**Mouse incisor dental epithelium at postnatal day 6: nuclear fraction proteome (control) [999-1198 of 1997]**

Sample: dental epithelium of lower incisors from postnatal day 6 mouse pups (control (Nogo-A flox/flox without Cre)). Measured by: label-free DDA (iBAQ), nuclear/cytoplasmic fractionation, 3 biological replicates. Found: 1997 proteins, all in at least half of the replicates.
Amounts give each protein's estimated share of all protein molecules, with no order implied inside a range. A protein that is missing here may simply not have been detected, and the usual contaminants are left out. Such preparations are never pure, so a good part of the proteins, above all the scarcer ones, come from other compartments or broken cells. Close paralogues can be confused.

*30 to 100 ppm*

| symbol | known location |
| --- | --- |
| Acad9 | mitochondrion |
| Acadvl | mitochondrion |
| Aco1 | cytoplasm and cytosol |
| Ado |  |
| Ap2s1 | cell membrane and membrane |
| Atp5mg | mitochondrion |
| Atp5pd | mitochondrion |
| Bag3 | nucleus and cytoplasm |
| Bpnt1 |  |
| Caprin1 | cytoplasm and cytoplasmic ribonucleoprotein granule |
| Cfdp1 | chromosome and centromere |
| Cisd1 | mitochondrion |
| Ckm | cytoplasm |
| Clybl | mitochondrion |
| Cobll1 |  |
| Cpne1 | nucleus and cytoplasm |
| Cpne3 | nucleus and cytoplasm |
| Creld2 | endoplasmic reticulum |
| Ctbs | lysosome |
| Ctnnb1 | cytoplasm and nucleus |
| Ctsl | lysosome and apical cell membrane |
| Ddost | endoplasmic reticulum |
| Dek | nucleus |
| Dlg1 | cell membrane and basolateral cell membrane |
| Dsg3 | cell membrane and cell junction |
| Eif1ax/Eif1a | cytoplasm |
| Eif3a | cytoplasm and cytoskeleton |
| Eif3j1 | cytoplasm |
| Eif4g1 | cytoplasm and nucleus |
| Emb | cell membrane and synapse |
| Endod1 | secreted |
| Epn1 | cytoplasm and cell membrane |
| Fbln1 | secreted and extracellular space |
| Fkbp4 | cytoplasm and cytosol |
| Flnb | cytoplasm and cell cortex |
| G3bp2 | cytoplasm and stress granule |
| Gcat | mitochondrion and nucleus |
| Gla | lysosome |
| Gltp | cytoplasm |
| Gnai3 | cytoplasm and cell membrane |
| Gnl3 | nucleus and nucleolus |
| Gpt | cytoplasm |
| H2-D1/H2-L | membrane |
| Hccs | mitochondrion and membrane |
| Hexim1 | nucleus and cytoplasm |
| Hibadh | mitochondrion |
| Hmgn5 | nucleus |
| Hnrnpul2 | nucleus |
| Hspa4l | cytoplasm and nucleus |
| Itga3 | cell membrane and cell projection |
| Itpa | cytoplasm |
| Klk14 | secreted and extracellular space |
| Kyat1 | cytoplasm and cytosol |
| Lamtor5 | lysosome and cytoplasm |
| Lap3 | cytoplasm |
| Lcp1 | cytoplasm and cytoskeleton |
| Letm1 | mitochondrion |
| Lypla1 | cytoplasm and cell membrane |
| Magoh/Magohb | nucleus and cytoplasm |
| Mat2a |  |
| Mat2b |  |
| Me2 | mitochondrion |
| Mia3 | endoplasmic reticulum |
| Mif | secreted and cytoplasm |
| Mta2 | nucleus |
| Mtch2 | mitochondrion |
| Mxra7 | membrane |
| Myl12b/Myl9 |  |
| Necap2 | cytoplasmic vesicle and clathrin-coated vesicle membrane |
| Nedd8 | nucleus |
| Nherf2 | endomembrane system and nucleus |
| Nolc1 | nucleus and nucleolus |
| Npepps | cytoplasm and cytosol |
| Nqo1 | cytoplasm and cytosol |
| Nudt5 | nucleus |
| Numa1 | nucleus and nucleoplasm |
| P3h1 | endoplasmic reticulum and secreted |
| Pafah1b3 | cytoplasm |
| Pcbp2 | nucleus and cytoplasm |
| Pdhb | mitochondrion |
| Pdxk | cytoplasm and cytosol |
| Phf5a | nucleus |
| Phgdh |  |
| Plod2 | rough endoplasmic reticulum membrane |
| Ppa2 | mitochondrion |
| Ppp5c | nucleus and cytoplasm |
| Ppp6c | mitochondrion and cytoplasm |
| Prkar2b | cytoplasm and cell membrane |
| Prom2 | apical cell membrane and basolateral cell membrane |
| Psmc3 | cytoplasm and nucleus |
| Psmc6 | cytoplasm and nucleus |
| Psmd14 |  |
| Psmd4 |  |
| Psme3ip1 | nucleus |
| Ptgr3 | peroxisome |
| Q9CWU4 |  |
| Rbfox1/Rbfox2/Rbfox3 | nucleus and cytoplasm |
| Rdx | cell membrane and cytoplasm |
| Rnpep | secreted |
| Rnps1 | nucleus and cytoplasm |
| Rpl18a | cytoplasm |
| Rpl22l1 |  |
| Rpl27a | cytoplasm |
| Rprd1b | nucleus |
| Rps12 | nucleus and nucleolus |
| Rps21 | cytoplasm and cytosol |
| Rtn3 | endoplasmic reticulum and Golgi |
| Sec22b | endoplasmic reticulum and Golgi |
| Selenom | cytoplasm and perinuclear region |
| Septin7 | cytoplasm and chromosome |
| Septin9 | cytoplasm and cytoskeleton |
| Slc25a11 | mitochondrion |
| Slc38a10 | membrane |
| Slc4a2 | apical cell membrane and basolateral cell membrane |
| Slc7a5 | apical cell membrane and cell membrane |
| Slc9a1 | cell membrane and basolateral cell membrane |
| Smarcc2 | nucleus |
| Snap91 | cell membrane and membrane |
| Snw1 | nucleus |
| Snx2 | early endosome membrane and cell projection |
| Sppl2a | late endosome membrane and lysosome |
| Srrt | nucleus and nucleoplasm |
| Suclg1 | mitochondrion |
| Suclg2 | mitochondrion |
| Tjp1 | cell membrane and cell junction |
| Tln1 | cell projection and ruffle membrane |
| Tmed4 | endoplasmic reticulum |
| Tmem106b | late endosome membrane and lysosome |
| Tmem43 | endoplasmic reticulum and nucleus |
| Tmod3 | cytoplasm and cytoskeleton |
| Tnn | secreted and extracellular space |
| Tnpo2 | cytoplasm and nucleus |
| Ubap2l | nucleus and chromosome |
| Ube2d3/Ube2d2b/Ube2d2 | cell membrane and endosome membrane |
| Ube2m |  |
| Ube2v2 |  |
| Uqcrc2 | mitochondrion |
| Uqcrq | mitochondrion |
| Vasp | cytoplasm and cytoskeleton |
| Wbp11 | nucleus and cytoplasm |

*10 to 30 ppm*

| gene | known location |
| --- | --- |
| Acbd3 | Golgi and mitochondrion |
| Actr2 | cytoplasm and cytoskeleton |
| Akr1c18/Akr1c21 | cytoplasm |
| Akr7a2 | mitochondrion and Golgi |
| Ap3m1/Ap3m2 | Golgi and cytoplasmic vesicle membrane |
| Arpin | cell projection and lamellipodium |
| Atp6v1d | membrane and cytoplasmic vesicle |
| Bphl | mitochondrion |
| Bzw1 |  |
| Cbr2 | mitochondrion |
| Ces1c | endoplasmic reticulum |
| Clec10a | membrane |
| Cox5a | mitochondrion |
| Cox7a2 | mitochondrion |
| Cspg4 | cell membrane and apical cell membrane |
| Cul4a |  |
| Dhx9 | nucleus and nucleoplasm |
| Diablo | mitochondrion and cytoplasm |
| Dnmt3a | nucleus and chromosome |
| Ehd1 | recycling endosome membrane and early endosome membrane |
| Fam162a | mitochondrion |
| Fbln5 | secreted and extracellular space |
| Flnc | cytoplasm and membrane |
| Glipr2 | Golgi |
| Gm2a | lysosome |
| Gnpda1 | cytoplasm |
| Hmox1 | endoplasmic reticulum |
| Idh3g | mitochondrion |
| Islr | secreted |
| Itga6 | cell membrane |
| Ivd | mitochondrion |
| Lrrfip1 | nucleus and cytoplasm |
| Nectin3 | cell membrane and postsynaptic cell membrane |
| Nid1 | secreted and extracellular space |
| Npc1 | late endosome membrane and lysosome |
| Nras | cell membrane and Golgi |
| Nup50 | nucleus and nuclear pore complex |
| Pnpo |  |
| Por | endoplasmic reticulum |
| Ppp4r2 | cytoplasm and cytoskeleton |
| Prkaca/Prkacb | cytoplasm and cell membrane |
| Prxl2b | cytoplasm and cytosol |
| Psmb7 | cytoplasm and nucleus |
| Qdpr |  |
| Rpl15 | cytoplasm |
| Rpn1 | endoplasmic reticulum |
| Rptn | secreted and extracellular space |
| S100a16 | nucleus and nucleolus |
| Sars1 | cytoplasm and nucleus |
| Scp2 | cytoplasm and peroxisome |
| Scrn2 |  |
| Sec31a | cytoplasm and cytoplasmic vesicle |
| Sf3a3 | nucleus |
| Sfr1 | nucleus |
| Tm9sf3 | membrane |
| Top2b | nucleus and nucleolus |
| Trim32 | cytoplasm |
| Ttc38 |  |
| U2af1 | nucleus |
| Uba2 | cytoplasm and nucleus |